**SEC11A, Signal peptidase complex catalytic subunit SEC11, Cavia porcellus**

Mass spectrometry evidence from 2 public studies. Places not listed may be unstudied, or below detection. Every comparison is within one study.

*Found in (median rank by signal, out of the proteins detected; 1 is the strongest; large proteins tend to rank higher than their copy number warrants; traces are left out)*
  sclera — #1500 of 6100 (1 study)
  choroid — #2000 of 6700 (1 study)
  retina — #3600 of 6600 (1 study)

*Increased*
  left ventricle free wall of guinea pig hearts; aortic constriction plus isoproterenol heart failure vs sham control: 1.3× (n=4)